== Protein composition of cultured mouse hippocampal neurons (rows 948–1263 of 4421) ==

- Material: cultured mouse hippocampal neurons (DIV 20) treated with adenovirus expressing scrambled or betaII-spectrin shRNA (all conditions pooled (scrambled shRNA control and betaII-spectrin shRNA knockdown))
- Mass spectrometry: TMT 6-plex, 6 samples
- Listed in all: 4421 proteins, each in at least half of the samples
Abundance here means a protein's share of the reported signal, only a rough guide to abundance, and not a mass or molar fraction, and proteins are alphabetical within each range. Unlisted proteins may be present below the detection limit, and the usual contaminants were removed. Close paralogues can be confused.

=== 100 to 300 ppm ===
- Abr – Active breakpoint cluster region-related protein
- Acaa2 – 3-ketoacyl-CoA thiolase, mitochondrial
- Agk – Acylglycerol kinase, mitochondrial
- Aimp1 – Aminoacyl tRNA synthase complex-interacting multifunctional protein 1
- Ak1 – Adenylate kinase isoenzyme 1
- Ak2 – Adenylate kinase 2, mitochondrial
- Ak4 – Adenylate kinase 4, mitochondrial
- Akap12 – A-kinase anchor protein 12
- Aldh18a1 – Delta-1-pyrroline-5-carboxylate synthase
- Ap1g1 – AP-1 complex subunit gamma-1
- Apoe – Apolipoprotein E
- Arhgap35 – Rho GTPase-activating protein 35
- Armc1 – Armadillo repeat-containing protein 1
- Arpc5l – Actin-related protein 2/3 complex subunit 5-like protein
- Atp5f1e – ATP synthase F(1) complex subunit epsilon, mitochondrial
- Cacna2d1 – Voltage-dependent calcium channel subunit alpha-2/delta-1
- Cacng8 – Voltage-dependent calcium channel gamma-8 subunit
- Capn5 – Calpain-5
- Ccdc88a – Girdin
- Cd47 – Leukocyte surface antigen CD47
- Cdh2 – Cadherin-2
- Celf2 – CUGBP Elav-like family member 2
- Chmp1a – Charged multivesicular body protein 1a
- Clpx – ATP-dependent clpX-like chaperone, mitochondrial
- Cmas – N-acylneuraminate cytidylyltransferase
- Cndp2 – Cytosolic non-specific dipeptidase
- Copb1 – Coatomer subunit beta
- Copg1 – Coatomer subunit gamma-1
- Cops4 – COP9 signalosome complex subunit 4
- Cox6c – Cytochrome c oxidase subunit 6C
- Cracdl – DUF4592 domain-containing protein
- Crat – Carnitine O-acetyltransferase
- Cstf2 – Cleavage stimulation factor subunit 2
- Cul3 – Cullin-3
- Dctn4 – Dynactin subunit 4
- Dcx – Neuronal migration protein doublecortin
- Ddost – Dolichyl-diphosphooligosaccharide--protein glycosyltransferase 48 kDa subunit
- Ddx39b – Spliceosome RNA helicase Ddx39b
- Dlg2 – Disks large homolog 2
- Dpp3 – Dipeptidyl peptidase 3
- Ehbp1 – EH domain-binding protein 1
- Eif2s1 – Eukaryotic translation initiation factor 2 subunit 1
- Ephx1 – Epoxide hydrolase 1
- Erlin2 – Erlin-2
- Erp29 – Endoplasmic reticulum resident protein 29
- Fkbp8 – Peptidyl-prolyl cis-trans isomerase FKBP8
- Gdap1 – Ganglioside-induced differentiation-associated protein 1
- Gnai1 – Guanine nucleotide-binding protein G(i) subunit alpha-1
- Gnaz – Guanine nucleotide-binding protein G(z) subunit alpha
- Gps1 – COP9 signalosome complex subunit 1
- Grin1 – Glutamate receptor ionotropic, NMDA 1
- Gstm5 – Glutathione S-transferase Mu 5
- Gsto1 – Glutathione S-transferase omega-1
- Idi1 – Isopentenyl-diphosphate Delta-isomerase 1
- Igsf8 – Immunoglobulin superfamily member 8
- Impa1 – Inositol monophosphatase 1
- Impdh2 – Inosine-5'-monophosphate dehydrogenase 2
- Inpp1 – Inositol polyphosphate 1-phosphatase
- Ipo5 – Importin-5
- Ivd – Isovaleryl-CoA dehydrogenase, mitochondrial
- Kars1 – Lysine--tRNA ligase
- Khsrp – Far upstream element-binding protein 2
- Lars1 – Leucine--tRNA ligase, cytoplasmic
- Mcts1 – Malignant T-cell-amplified sequence 1
- Me1 – NADP-dependent malic enzyme
- Mff – Mitochondrial fission factor
- Mrpl15 – Large ribosomal subunit protein uL15m
- Mtatp8 – ATP synthase F(0) complex subunit 8
- Mvk – Mevalonate kinase
- Myl6 – Myosin light polypeptide 6
- Naca – Nascent polypeptide-associated complex subunit alpha, muscle-specific form
- Nampt – Nicotinamide phosphoribosyltransferase
- Ncs1 – Neuronal calcium sensor 1
- Ndufa7 – NADH dehydrogenase [ubiquinone] 1 alpha subcomplex subunit 7
- Nfasc – Neurofascin
- Nsg1 – Neuronal vesicle trafficking-associated protein 1
- Nucb1 – Nucleobindin-1
- Ociad1 – OCIA domain-containing protein 1
- Ogfr – Opioid growth factor receptor
- Opcml – Opioid-binding protein/cell adhesion molecule-like
- Pacs1 – Phosphofurin acidic cluster sorting protein 1
- Pcbp1 – Poly(rC)-binding protein 1
- Pdap1 – 28 kDa heat- and acid-stable phosphoprotein
- Pitpnb – Phosphatidylinositol transfer protein beta isoform
- Ppa1 – Inorganic pyrophosphatase
- Ppm1e – Protein phosphatase 1E
- Ppm1h – Protein phosphatase 1H
- Ppp1r9a – Protein phosphatase 1, regulatory subunit 9A
- Ppp2r5d – Serine/threonine-protein phosphatase 2A 56 kDa regulatory subunit
- Ppp3cb – Serine/threonine-protein phosphatase 2B catalytic subunit beta isoform
- Psmc5 – 26S proteasome regulatory subunit 8
- Ptk2b – Protein-tyrosine kinase 2-beta
- Ptpn11 – Tyrosine-protein phosphatase non-receptor type 11
- Rab3c – Ras-related protein Rab-3C
- Rack1 – Small ribosomal subunit protein RACK1
- Rasal1 – RasGAP-activating-like protein 1
- Rbmx – RNA-binding motif protein, X chromosome
- Rnf214 – RING finger protein 214
- Rpl21 – Large ribosomal subunit protein eL21
- Rpl26 – Large ribosomal subunit protein uL24
- Rpl27a – Large ribosomal subunit protein uL15
- Rpl38 – Large ribosomal subunit protein eL38
- Rplp2 – Large ribosomal subunit protein P2
- Rps14 – Small ribosomal subunit protein uS11
- Rps24 – Small ribosomal subunit protein eS24
- Ruvbl2 – RuvB-like 2
- Scn2a – Sodium channel protein type 2 subunit alpha
- Sec31a – Protein transport protein Sec31A
- Sipa1l1 – Signal-induced proliferation-associated 1-like protein 1
- Slc39a10 – Zinc transporter ZIP10
- Slc4a10 – Sodium-driven chloride bicarbonate exchanger
- Slk – STE20-like serine/threonine-protein kinase
- Snx1 – Sorting nexin-1
- Ssb – Lupus La protein homolog
- Strn4 – Striatin-4
- Stxbp5 – Syntaxin-binding protein 5
- Tbc1d10b – TBC1 domain family member 10B
- Tfam – Transcription factor A, mitochondrial
- Tomm34 – Mitochondrial import receptor subunit TOM34
- Tspan7 – Tetraspanin-7
- Txndc12 – Thioredoxin domain-containing protein 12
- Txnrd1 – Thioredoxin reductase 1, cytoplasmic
- Unc13a – Protein unc-13 homolog A
- Vars1 – Valine--tRNA ligase
- Wbp2 – WW domain-binding protein 2
- Wipf3 – WAS/WASL-interacting protein family member 3

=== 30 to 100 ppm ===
- Abhd6 – Monoacylglycerol lipase ABHD6
- Acsl6 – Long-chain-fatty-acid--CoA ligase 6
- Actn1 – Alpha-actinin-1
- Adprh – ADP-ribosylhydrolase ARH1
- Amer2 – APC membrane recruitment protein 2
- Ank3 – Ankyrin-3
- Anxa7 – Annexin A7
- Arhgap21 – Rho GTPase-activating protein 21
- Arhgef7 – Rho guanine nucleotide exchange factor 7
- Astn1 – Astrotactin-1
- Atox1 – Copper transport protein ATOX1
- Atp5pf – ATP synthase peripheral stalk subunit F6, mitochondrial
- C2cd2l – Phospholipid transfer protein C2CD2L
- Camk2g – Calcium/calmodulin-dependent protein kinase type II subunit gamma
- Cap2 – Adenylyl cyclase-associated protein 2
- Chchd6 – MICOS complex subunit Mic25
- Cntnap2 – Contactin-associated protein-like 2
- Copb2 – Coatomer subunit beta'
- Cops5 – COP9 signalosome complex subunit 5
- Cox7a2 – Cytochrome c oxidase subunit 7A2, mitochondrial
- Cryz – Quinone oxidoreductase
- Cse1l – Exportin-2
- Ctbp2 – C-terminal-binding protein 2
- Cul1 – Cullin-1
- Cul4b – Cullin-4B
- Cyb5r1 – NADH-cytochrome b5 reductase 1
- Czib – CXXC motif containing zinc binding protein
- Dbnl – Drebrin-like protein
- Dctn3 – Dynactin subunit 3
- Ddah1 – N(G),N(G)-dimethylarginine dimethylaminohydrolase 1
- Ddx3x – ATP-dependent RNA helicase DDX3X
- Ddx6 – Probable ATP-dependent RNA helicase DDX6
- Dhx9 – ATP-dependent RNA helicase A
- Dlg1 – Disks large homolog 1
- Dlg3 – Disks large homolog 3
- Dlg4 – Disks large homolog 4
- Eif3b – Eukaryotic translation initiation factor 3 subunit B
- Eif3g – Eukaryotic translation initiation factor 3 subunit G
- Eif4e – Eukaryotic translation initiation factor 4E
- Elavl2 – ELAV-like protein 2
- Elmo2 – Engulfment and cell motility protein 2
- Epn1 – Epsin-1
- Erc2 – ERC protein 2
- Ergic1 – Endoplasmic reticulum-Golgi intermediate compartment protein 1
- Esd – S-formylglutathione hydrolase
- Gabarapl1 – Gamma-aminobutyric acid receptor-associated protein-like 1
- Ggct – Gamma-glutamylcyclotransferase
- Git1 – ARF GTPase-activating protein GIT1
- Glrx3 – Glutaredoxin-3
- Gnb2 – Guanine nucleotide-binding protein G(I)/G(S)/G(T) subunit beta-2
- Gnb5 – Guanine nucleotide-binding protein subunit beta-5
- Gorasp2 – Golgi reassembly-stacking protein 2
- Gpd1l – Glycerol-3-phosphate dehydrogenase 1-like protein
- H1-0 – Histone H1.0
- Hcn1 – Potassium/sodium hyperpolarization-activated cyclic nucleotide-gated channel 1
- Hdgf – Hepatoma-derived growth factor
- Hdhd2 – Haloacid dehalogenase-like hydrolase domain-containing protein 2
- Hibch – 3-hydroxyisobutyryl-CoA hydrolase, mitochondrial
- Hras – GTPase HRas
- Hspa1a – Heat shock 70 kDa protein 1A
- Huwe1 – E3 ubiquitin-protein ligase HUWE1
- Iars1 – Isoleucine--tRNA ligase, cytoplasmic
- Kalrn – Kalirin
- Kctd12 – BTB/POZ domain-containing protein KCTD12
- Lancl1 – Glutathione S-transferase LANCL1
- Lap3 – Cytosol aminopeptidase
- Larp1 – La-related protein 1
- Limd2 – LIM domain-containing protein 2
- Lrrc47 – Leucine-rich repeat-containing protein 47
- Lrrc59 – Leucine-rich repeat-containing protein 59
- Lypla2 – Acyl-protein thioesterase 2
- Manf – Mesencephalic astrocyte-derived neurotrophic factor
- Map7d2 – MAP7 domain-containing protein 2
- Mark3 – MAP/microtubule affinity-regulating kinase 3
- Mcu – Calcium uniporter protein, mitochondrial
- Mrpl22 – Large ribosomal subunit protein uL22m
- Mrps35 – Small ribosomal subunit protein mS35
- Mtch1 – Mitochondrial carrier homolog 1
- Mtch2 – Mitochondrial carrier homolog 2
- Mthfd1l – Monofunctional C1-tetrahydrofolate synthase, mitochondrial
- Mtor – Serine/threonine-protein kinase mTOR
- Myef2 – Myelin expression factor 2
- Naa15 – N-alpha-acetyltransferase 15, NatA auxiliary subunit
- Napa – Alpha-soluble NSF attachment protein
- Nav1 – Neuron navigator 1
- Naxd – ATP-dependent (S)-NAD(P)H-hydrate dehydratase
- Ncald – Neurocalcin-delta
- Ncstn – Nicastrin
- Ndrg1 – Protein NDRG1
- Ndufa5 – NADH dehydrogenase [ubiquinone] 1 alpha subcomplex subunit 5
- Ndufab1 – Acyl carrier protein, mitochondrial
- Ndufs6 – NADH dehydrogenase [ubiquinone] iron-sulfur protein 6, mitochondrial
- Nedd4l – E3 ubiquitin-protein ligase NEDD4-like
- Negr1 – Neuronal growth regulator 1
- Nmt2 – Glycylpeptide N-tetradecanoyltransferase 2
- Nos1 – Nitric oxide synthase 1
- Nrp1 – Neuropilin-1
- Nrxn2 – Neurexin-2
- Nudt5 – ADP-sugar pyrophosphatase
- Numbl – Numb-like protein
- Oga – Protein O-GlcNAcase
- Osbpl1a – Oxysterol-binding protein-related protein 1
- Pafah1b3 – Platelet-activating factor acetylhydrolase IB subunit alpha1
- Pam16 – Mitochondrial import inner membrane translocase subunit TIM16
- Pcnp – PEST proteolytic signal-containing nuclear protein
- Pcyox1 – Prenylcysteine oxidase 1
- Pcyt2 – Ethanolamine-phosphate cytidylyltransferase
- Pdxp – Chronophin
- Pfdn5 – Prefoldin subunit 5
- Pfdn6 – Prefoldin subunit 6
- Phyhip – Phytanoyl-CoA hydroxylase-interacting protein
- Pi4ka – Phosphatidylinositol 4-kinase alpha
- Plpbp – Pyridoxal phosphate homeostasis protein
- Plppr3 – Phospholipid phosphatase-related protein type 3
- Plxna2 – Plexin-A2
- Pmm1 – Phosphomannomutase 1
- Pmpca – Mitochondrial-processing peptidase subunit alpha
- Ppm1b – Protein phosphatase 1B
- Ppp1r21 – Protein phosphatase 1 regulatory subunit 21
- Prkar1a – cAMP-dependent protein kinase type I-alpha regulatory subunit
- Prkcb – Protein kinase C beta type
- Prrc2c – Protein PRRC2C
- Psmb3 – Proteasome subunit beta type-3
- Psmd6 – 26S proteasome non-ATPase regulatory subunit 6
- Pspc1 – Paraspeckle component 1
- Ptpa – Serine/threonine-protein phosphatase 2A activator
- Ptpn23 – Tyrosine-protein phosphatase non-receptor type 23
- Ptprd – Receptor-type tyrosine-protein phosphatase delta
- Rab3gap2 – Rab3 GTPase-activating protein non-catalytic subunit
- Rab5b – Ras-related protein Rab-5B
- Ralb – Ras-related protein Ral-B
- Rap2b – Ras-related protein Rap-2b
- Rapgef2 – Rap guanine nucleotide exchange factor 2
- Rcn2 – Reticulocalbin-2
- Rheb – GTP-binding protein Rheb
- Robo2 – Roundabout homolog 2
- Rpl14 – Large ribosomal subunit protein eL14
- Rpl30 – Large ribosomal subunit protein eL30
- Rpl35a – Large ribosomal subunit protein eL33
- Rpl36a-ps1 – Ribosomal protein L36A, pseudogene 1
- Rpl37 – Large ribosomal subunit protein eL37
- Rplp0 – Large ribosomal subunit protein uL10
- Rps15a – Small ribosomal subunit protein uS8
- Rps18 – Small ribosomal subunit protein uS13
- Rps26 – Small ribosomal subunit protein eS26
- Rps27 – Small ribosomal subunit protein eS27
- Rras2 – Ras-related protein R-Ras2
- RTRAF – RNA transcription, translation and transport factor protein
- Ruvbl1 – RuvB-like 1
- Ryr2 – Ryanodine receptor 2
- Sar1b – Small COPII coat GTPase SAR1B
- Sarm1 – NAD(+) hydrolase SARM1
- Sec24c – Sec24-related gene family, member C (S. cerevisiae)
- Serinc1 – Serine incorporator 1
- Sf1 – Splicing factor 1
- Sfpq – Splicing factor, proline- and glutamine-rich
- Sgtb – Small glutamine-rich tetratricopeptide repeat-containing protein beta
- Sh3glb2 – Endophilin-B2
- Shroom2 – Protein Shroom2
- Shtn1 – Shootin-1
- Slc25a23 – Mitochondrial adenyl nucleotide antiporter SLC25A23
- Snx2 – Sorting nexin-2
- Snx3 – Sorting nexin-3
- Strn – Striatin
- Synrg – Synergin gamma
- Syt11 – Synaptotagmin-11
- Taf15 – TAF15 RNA polymerase II, TATA box binding protein (TBP)-associated factor
- Timm10 – Mitochondrial import inner membrane translocase subunit Tim10
- Tiprl – TIP41-like protein
- Tm9sf2 – Transmembrane 9 superfamily member 2
- Tmem132a – Transmembrane protein 132A
- Tmem30a – Cell cycle control protein 50A
- Tmem38a – Trimeric intracellular cation channel type A
- Tnks1bp1 – 182 kDa tankyrase-1-binding protein
- Tollip – Toll-interacting protein
- Tom1l2 – TOM1-like protein 2
- Tomm40 – Mitochondrial import receptor subunit TOM40 homolog
- Trappc3 – Trafficking protein particle complex subunit 3
- Trappc8 – Trafficking protein particle complex 8
- Tspan6 – Tetraspanin-6
- Ttyh3 – Protein tweety homolog 3
- Tubb6 – Tubulin beta-6 chain
- Ube2v2 – Ubiquitin-conjugating enzyme E2 variant 2
- Uchl3 – Ubiquitin carboxyl-terminal hydrolase isozyme L3
- Uggt1 – UDP-glucose:glycoprotein glucosyltransferase 1
- Uqcrq – Cytochrome b-c1 complex subunit 8
- Vgf – Neurosecretory protein VGF
- Vps28 – Vacuolar protein sorting-associated protein 28 homolog
- Xpo1 – Exportin-1
- Zc2hc1a – Zinc finger C2HC domain-containing protein 1A